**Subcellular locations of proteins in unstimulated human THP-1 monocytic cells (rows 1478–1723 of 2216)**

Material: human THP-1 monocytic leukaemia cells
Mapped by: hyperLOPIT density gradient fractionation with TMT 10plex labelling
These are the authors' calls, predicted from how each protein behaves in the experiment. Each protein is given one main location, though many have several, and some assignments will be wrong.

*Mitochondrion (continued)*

| Gene name | Protein name | Note |
| --- | --- | --- |
| MTHFD1L | Monofunctional C1-tetrahydrofolate synthase, mitochondrial |  |
| MTHFD2 | Bifunctional methylenetetrahydrofolate dehydrogenase/cyclohydrolase, mitochondrial |  |
| MTIF2 | Translation initiation factor IF-2, mitochondrial |  |
| MTIF3 | Translation initiation factor IF-3, mitochondrial |  |
| MTO1 | 5-taurinomethyluridine-[tRNA] synthase subunit MTO1, mitochondrial |  |
| MTPAP | Poly(A) RNA polymerase, mitochondrial |  |
| MTX1 | Metaxin-1 |  |
| MUL1 | Mitochondrial ubiquitin ligase activator of NFKB 1 |  |
| MYO19 | Unconventional myosin-XIX |  |
| NADK2 | NAD kinase 2, mitochondrial |  |
| NARS2 | Asparaginyl-tRNA synthetase |  |
| NDUFA10 | NADH dehydrogenase [ubiquinone] 1 alpha subcomplex subunit 10, mitochondrial |  |
| NDUFA11 | NADH dehydrogenase [ubiquinone] 1 alpha subcomplex subunit 11 |  |
| NDUFA12 | NADH dehydrogenase [ubiquinone] 1 alpha subcomplex subunit 12 |  |
| NDUFA13 | NADH dehydrogenase [ubiquinone] 1 alpha subcomplex subunit 13 |  |
| NDUFA2 | NADH dehydrogenase [ubiquinone] 1 alpha subcomplex subunit 2 |  |
| NDUFA4 | Cytochrome c oxidase subunit NDUFA4 |  |
| NDUFA5 | NADH dehydrogenase [ubiquinone] 1 alpha subcomplex subunit 5 |  |
| NDUFA7 | NADH dehydrogenase [ubiquinone] 1 alpha subcomplex subunit 7 |  |
| NDUFA8 | NADH dehydrogenase [ubiquinone] 1 alpha subcomplex subunit 8 |  |
| NDUFA9 | NADH dehydrogenase [ubiquinone] 1 alpha subcomplex subunit 9, mitochondrial |  |
| NDUFAF1 | Complex I intermediate-associated protein 30, mitochondrial |  |
| NDUFAF2 | NADH dehydrogenase [ubiquinone] 1 alpha subcomplex assembly factor 2 |  |
| NDUFAF3 | NADH dehydrogenase [ubiquinone] 1 alpha subcomplex assembly factor 3 |  |
| NDUFAF4 | NADH dehydrogenase [ubiquinone] 1 alpha subcomplex assembly factor 4 |  |
| NDUFB10 | NADH dehydrogenase [ubiquinone] 1 beta subcomplex subunit 10 |  |
| NDUFB11 | NADH dehydrogenase [ubiquinone] 1 beta subcomplex subunit 11, mitochondrial |  |
| NDUFB3 | NADH dehydrogenase [ubiquinone] 1 beta subcomplex subunit 3 |  |
| NDUFB4 | NADH dehydrogenase [ubiquinone] 1 beta subcomplex subunit 4 |  |
| NDUFB5 | NADH dehydrogenase [ubiquinone] 1 beta subcomplex subunit 5, mitochondrial |  |
| NDUFB6 | NADH dehydrogenase [ubiquinone] 1 beta subcomplex subunit 6 |  |
| NDUFB7 | NADH dehydrogenase [ubiquinone] 1 beta subcomplex subunit 7 |  |
| NDUFB8 | NADH dehydrogenase [ubiquinone] 1 beta subcomplex subunit 8, mitochondrial |  |
| NDUFB9 | NADH dehydrogenase [ubiquinone] 1 beta subcomplex subunit 9 |  |
| NDUFC2 | NADH dehydrogenase [ubiquinone] 1 subunit C2 |  |
| NDUFS1 | NADH-ubiquinone oxidoreductase 75 kDa subunit, mitochondrial |  |
| NDUFS2 | NADH dehydrogenase [ubiquinone] iron-sulfur protein 2, mitochondrial |  |
| NDUFS3 | NADH dehydrogenase [ubiquinone] iron-sulfur protein 3, mitochondrial |  |
| NDUFS4 | NADH dehydrogenase [ubiquinone] iron-sulfur protein 4, mitochondrial |  |
| NDUFS5 | NADH dehydrogenase [ubiquinone] iron-sulfur protein 5 |  |
| NDUFS6 | NADH dehydrogenase [ubiquinone] iron-sulfur protein 6, mitochondrial |  |
| NDUFS7 | NADH dehydrogenase [ubiquinone] iron-sulfur protein 7, mitochondrial |  |
| NDUFS8 | NADH dehydrogenase [ubiquinone] iron-sulfur protein 8, mitochondrial |  |
| NDUFV1 | NADH dehydrogenase [ubiquinone] flavoprotein 1, mitochondrial |  |
| NDUFV2 | NADH dehydrogenase [ubiquinone] flavoprotein 2, mitochondrial |  |
| NDUFV3 | NADH dehydrogenase [ubiquinone] flavoprotein 3, mitochondrial |  |
| NFS1 | Cysteine desulfurase |  |
| NIPSNAP1 | Protein NipSnap homolog 1 |  |
| NIPSNAP2 | Protein NipSnap homolog 2 |  |
| NLRX1 | NLR family member X1 |  |
| NMNAT3 | Nicotinamide/nicotinic acid mononucleotide adenylyltransferase 3 |  |
| NNT | NAD(P) transhydrogenase, mitochondrial |  |
| NOA1 | Nitric oxide-associated protein 1 |  |
| NSUN4 | 5-cytosine rRNA methyltransferase NSUN4 |  |
| NT5DC2 | 5'-nucleotidase domain-containing protein 2 | UniProt gives cytoplasm |
| OAT | Ornithine aminotransferase, mitochondrial |  |
| OCIAD1 | OCIA domain-containing protein 1 | UniProt gives endosome |
| OCIAD2 | OCIA domain-containing protein 2 |  |
| OGDH | 2-oxoglutarate dehydrogenase complex component E1 |  |
| OPA1 | Dynamin-like GTPase OPA1, mitochondrial |  |
| OPA3 | Optic atrophy 3 protein |  |
| OXA1L | Mitochondrial inner membrane protein OXA1L |  |
| OXCT1 | Succinyl-CoA:3-ketoacid coenzyme A transferase 1, mitochondrial |  |
| OXSM | 3-oxoacyl-[acyl-carrier-protein] synthase, mitochondrial |  |
| PC | Pyruvate carboxylase, mitochondrial |  |
| PCCA | Propionyl-CoA carboxylase alpha chain, mitochondrial |  |
| PCCB | Propionyl-CoA carboxylase beta chain, mitochondrial |  |
| PCK2 | Phosphoenolpyruvate carboxykinase [GTP], mitochondrial |  |
| PDHA1 | Pyruvate dehydrogenase E1 component subunit alpha, somatic form, mitochondrial |  |
| PDHB | Pyruvate dehydrogenase E1 component subunit beta, mitochondrial |  |
| PDHX | Pyruvate dehydrogenase protein X component, mitochondrial |  |
| PDK1 | [Pyruvate dehydrogenase (acetyl-transferring)] kinase isozyme 1, mitochondrial |  |
| PDK3 | [Pyruvate dehydrogenase (acetyl-transferring)] kinase isozyme 3, mitochondrial |  |
| PDP1 | [Pyruvate dehydrogenase [acetyl-transferring]]-phosphatase 1, mitochondrial |  |
| PDPR | Pyruvate dehydrogenase phosphatase regulatory subunit, mitochondrial |  |
| PDSS2 | All trans-polyprenyl-diphosphate synthase PDSS2 |  |
| PGAM5 | Serine/threonine-protein phosphatase PGAM5, mitochondrial |  |
| PHB1 | Prohibitin 1 |  |
| PHB2 | Prohibitin-2 |  |
| PITRM1 | Presequence protease, mitochondrial |  |
| PLGRKT | Plasminogen receptor (KT) | UniProt gives cell membrane |
| PMPCA | Mitochondrial-processing peptidase subunit alpha |  |
| PMPCB | Mitochondrial-processing peptidase subunit beta |  |
| PNPT1 | Polyribonucleotide nucleotidyltransferase 1, mitochondrial |  |
| POLDIP2 | Polymerase delta-interacting protein 2 |  |
| POLG | DNA polymerase subunit gamma-1 |  |
| POLG2 | DNA polymerase subunit gamma-2 |  |
| POLRMT | DNA-directed RNA polymerase, mitochondrial |  |
| PPA2 | Inorganic pyrophosphatase 2, mitochondrial |  |
| PPIF | Peptidyl-prolyl cis-trans isomerase F, mitochondrial |  |
| PPOX | Protoporphyrinogen oxidase |  |
| PRDX3 | Thioredoxin-dependent peroxide reductase, mitochondrial |  |
| PRORP | Mitochondrial ribonuclease P catalytic subunit |  |
| PTCD1 | Pentatricopeptide repeat-containing protein 1, mitochondrial |  |
| PTCD2 | Pentatricopeptide repeat-containing protein 2, mitochondrial |  |
| PTCD3 | Small ribosomal subunit protein mS39 |  |
| PTGES2 | Prostaglandin E synthase 2 | UniProt gives Golgi and cytoplasm |
| PTRH1 | Peptidyl-tRNA hydrolase |  |
| PYCR1 | Pyrroline-5-carboxylate reductase 1, mitochondrial |  |
| PYCR2 | Pyrroline-5-carboxylate reductase 2 |  |
| QRSL1 | Glutamyl-tRNA(Gln) amidotransferase subunit A, mitochondrial |  |
| RARS2 | Probable arginine--tRNA ligase, mitochondrial |  |
| RCC1L | RCC1-like G exchanging factor-like protein |  |
| RDH13 | Retinol dehydrogenase 13 |  |
| RHOT2 | Mitochondrial Rho GTPase 2 |  |
| RMDN1 | Regulator of microtubule dynamics protein 1 | UniProt gives cytoplasm and cytoskeleton |
| RMDN2 | Regulator of microtubule dynamics protein 2 | UniProt gives membrane and cytoplasm |
| RMDN3 | Regulator of microtubule dynamics protein 3 |  |
| RPUSD3 | Mitochondrial mRNA pseudouridine synthase RPUSD3 |  |
| RPUSD4 | Pseudouridylate synthase RPUSD4, mitochondrial |  |
| RTN4IP1 | NAD(P)H oxidoreductase RTN4IP1, mitochondrial |  |
| SAMM50 | Sorting and assembly machinery component 50 homolog |  |
| SARS2 | Serine--tRNA ligase, mitochondrial |  |
| SCO1 | Protein SCO1 homolog, mitochondrial |  |
| SCO2 | Protein SCO2 homolog, mitochondrial |  |
| SDHA | Succinate dehydrogenase [ubiquinone] flavoprotein subunit, mitochondrial |  |
| SDHB | Succinate dehydrogenase [ubiquinone] iron-sulfur subunit, mitochondrial |  |
| SFXN1 | Sideroflexin-1 |  |
| SFXN2 | Sideroflexin-2 |  |
| SFXN3 | Sideroflexin-3 |  |
| SHMT2 | Serine hydroxymethyltransferase, mitochondrial |  |
| SIRT3 | NAD-dependent protein deacetylase sirtuin-3, mitochondrial |  |
| SIRT5 | NAD-dependent protein deacylase sirtuin-5, mitochondrial |  |
| SLC25A1 | Tricarboxylate transport protein, mitochondrial |  |
| SLC25A10 | Mitochondrial dicarboxylate carrier |  |
| SLC25A11 | Mitochondrial 2-oxoglutarate/malate carrier protein |  |
| SLC25A12 | Electrogenic aspartate/glutamate antiporter SLC25A12, mitochondrial |  |
| SLC25A13 | Electrogenic aspartate/glutamate antiporter SLC25A13, mitochondrial |  |
| SLC25A15 | Mitochondrial ornithine transporter 1 |  |
| SLC25A19 | Mitochondrial thiamine pyrophosphate carrier |  |
| SLC25A22 | Mitochondrial glutamate carrier 1 |  |
| SLC25A24 | Mitochondrial adenyl nucleotide antiporter SLC25A24 |  |
| SLC25A3 | Solute carrier family 25 member 3 |  |
| SLC25A46 | Mitochondrial outer membrane protein SLC25A46 |  |
| SLC25A5 | ADP/ATP translocase 2 |  |
| SLC25A6 | ADP/ATP translocase 3 |  |
| SLC30A9 | Proton-coupled zinc antiporter SLC30A9, mitochondrial |  |
| SLIRP | SRA stem-loop-interacting RNA-binding protein, mitochondrial |  |
| SPATA20 | Spermatogenesis-associated protein 20 | UniProt gives secreted |
| SPG7 | Mitochondrial inner membrane m-AAA protease component paraplegin |  |
| SQOR | Sulfide:quinone oxidoreductase, mitochondrial |  |
| SSBP1 | Single-stranded DNA-binding protein, mitochondrial |  |
| STOML2 | Stomatin-like protein 2, mitochondrial |  |
| SUCLA2 | Succinate--CoA ligase [ADP-forming] subunit beta, mitochondrial |  |
| SUCLG1 | Succinate--CoA ligase [ADP/GDP-forming] subunit alpha, mitochondrial |  |
| SUCLG2 | Succinate--CoA ligase [GDP-forming] subunit beta, mitochondrial |  |
| SUPV3L1 | ATP-dependent RNA helicase SUPV3L1, mitochondrial |  |
| SYNJ2BP | Synaptojanin-2-binding protein |  |
| TARS2 | Threonine--tRNA ligase, mitochondrial |  |
| TBRG4 | FAST kinase domain-containing protein 4 |  |
| TDRKH | Tudor and KH domain-containing protein |  |
| TFAM | Transcription factor A, mitochondrial |  |
| TFB1M | Dimethyladenosine transferase 1, mitochondrial |  |
| TFB2M | Dimethyladenosine transferase 2, mitochondrial |  |
| TIMM10 | Mitochondrial import inner membrane translocase subunit Tim10 |  |
| TIMM10B | Mitochondrial import inner membrane translocase subunit Tim10 B |  |
| TIMM13 | Mitochondrial import inner membrane translocase subunit Tim13 |  |
| TIMM17B | Mitochondrial import inner membrane translocase subunit Tim17-B |  |
| TIMM21 | Mitochondrial import inner membrane translocase subunit Tim21 |  |
| TIMM29 | Mitochondrial import inner membrane translocase subunit Tim29 |  |
| TIMM44 | Mitochondrial import inner membrane translocase subunit TIM44 |  |
| TIMM50 | Mitochondrial import inner membrane translocase subunit TIM50 |  |
| TIMM8A | Mitochondrial import inner membrane translocase subunit Tim8 A |  |
| TIMM8B | Mitochondrial import inner membrane translocase subunit Tim8 B |  |
| TIMM9 | Mitochondrial import inner membrane translocase subunit Tim9 |  |
| TIMMDC1 | Complex I assembly factor TIMMDC1, mitochondrial |  |
| TK2 | Thymidine kinase 2, mitochondrial |  |
| TMEM11 | Transmembrane protein 11, mitochondrial |  |
| TMEM126A | Transmembrane protein 126A |  |
| TMEM126B | Complex I assembly factor TMEM126B, mitochondrial |  |
| TOMM22 | Mitochondrial import receptor subunit TOM22 homolog |  |
| TOMM40 | Mitochondrial import receptor subunit TOM40 homolog |  |
| TOMM70 | Mitochondrial import receptor subunit TOM70 |  |
| TRAP1 | Heat shock protein 75 kDa, mitochondrial |  |
| TRIAP1 | TP53-regulated inhibitor of apoptosis 1 |  |
| TRMT10C | tRNA methyltransferase 10 homolog C |  |
| TSFM | Elongation factor Ts, mitochondrial |  |
| TST | Thiosulfate sulfurtransferase |  |
| TUFM | Elongation factor Tu, mitochondrial |  |
| TXNRD2 | Thioredoxin reductase 2, mitochondrial |  |
| UQCC1 | Ubiquinol-cytochrome c reductase complex assembly factor 1 |  |
| UQCC2 | Ubiquinol-cytochrome c reductase complex assembly factor 2 |  |
| UQCC4 | Ubiquinol-cytochrome c reductase complex assembly factor 4 |  |
| UQCRB | Cytochrome b-c1 complex subunit 7 |  |
| UQCRC1 | Cytochrome b-c1 complex subunit 1, mitochondrial |  |
| UQCRC2 | Cytochrome b-c1 complex subunit 2, mitochondrial |  |
| UQCRFS1 | Cytochrome b-c1 complex subunit Rieske, mitochondrial |  |
| UQCRH | Cytochrome b-c1 complex subunit 6, mitochondrial |  |
| UQCRQ | Cytochrome b-c1 complex subunit 8 |  |
| VDAC1 | Non-selective voltage-gated ion channel VDAC1 |  |
| VDAC3 | Non-selective voltage-gated ion channel VDAC3 |  |
| WARS2 | Tryptophan--tRNA ligase, mitochondrial |  |
| YARS2 | Tyrosine--tRNA ligase, mitochondrial |  |
| YME1L1 | ATP-dependent zinc metalloprotease YME1L1 |  |

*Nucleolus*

| Gene | Description |
| --- | --- |
| BOP1 | Ribosome biogenesis protein BOP1 |
| BRIX1 | Ribosome biogenesis protein BRX1 homolog |
| BYSL | Bystin |
| DDX18 | ATP-dependent RNA helicase DDX18 |
| DDX21 | Nucleolar RNA helicase 2 |
| DDX27 | Probable ATP-dependent RNA helicase DDX27 |
| DDX56 | Probable ATP-dependent RNA helicase DDX56 |
| DKC1 | H/ACA ribonucleoprotein complex subunit DKC1 |
| EBNA1BP2 | Probable rRNA-processing protein EBP2 |
| FBL | rRNA 2'-O-methyltransferase fibrillarin |
| FTSJ3 | pre-rRNA 2'-O-ribose RNA methyltransferase FTSJ3 |
| GNL3 | Guanine nucleotide-binding protein-like 3 |
| GTPBP4 | GTP-binding protein 4 |
| MAK16 | Protein MAK16 homolog |
| MPHOSPH10 | U3 small nucleolar ribonucleoprotein protein MPP10 |
| NAT10 | RNA cytidine acetyltransferase |
| NHP2 | H/ACA ribonucleoprotein complex subunit 2 |
| NIFK | MKI67 FHA domain-interacting nucleolar phosphoprotein |
| NKRF | NF-kappa-B-repressing factor |
| NOC2L | Nucleolar complex protein 2 homolog |
| NOM1 | Nucleolar MIF4G domain-containing protein 1 |
| NOP14 | Nucleolar protein 14 |
| NOP56 | Nucleolar protein 56 |
| NOP58 | Nucleolar protein 58 |
| PDCD11 | Protein RRP5 homolog |
| PPAN | Suppressor of SWI4 1 homolog |
| RBM28 | RNA-binding protein 28 |
| REXO4 | RNA exonuclease 4 |
| RRP1 | Ribosomal RNA processing protein 1 homolog A |
| RRP12 | RRP12-like protein |
| RRP15 | RRP15-like protein |
| RRP9 | U3 small nucleolar RNA-interacting protein 2 |
| RRS1 | Ribosome biogenesis regulatory protein homolog |
| RSL1D1 | Ribosomal L1 domain-containing protein 1 |
| SNU13 | NHP2-like protein 1 |
| TBL3 | Transducin beta-like protein 3 |
| UTP18 | U3 small nucleolar RNA-associated protein 18 homolog |
| WDR36 | WD repeat-containing protein 36 |
| WDR43 | WD repeat-containing protein 43 |

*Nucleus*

| Gene name | Description | Note |
| --- | --- | --- |
| ABCE1 | ATP-binding cassette sub-family E member 1 | UniProt gives cytoplasm and mitochondrion |
| ABCF3 | ATP-binding cassette sub-family F member 3 |  |
| ACTL6A | Actin-like protein 6A |  |
| ADSS1 | Adenylosuccinate synthetase isozyme 1 | UniProt gives cytoplasm |
| AGO2 | Protein argonaute-2 |  |
| AKAP17A | A-kinase anchor protein 17A |  |
| ALYREF | THO complex subunit 4 |  |
| ANKHD1 | Ankyrin repeat and KH domain-containing protein 1 | UniProt gives cytoplasm |
| APEX1 | DNA repair nuclease/redox regulator APEX1 |  |
| AQR | RNA helicase aquarius |  |
| ARGLU1 | Arginine and glutamate-rich protein 1 |  |
| ARL6IP4 | ADP-ribosylation factor-like protein 6-interacting protein 4 |  |
| ARNT | Aryl hydrocarbon receptor nuclear translocator |  |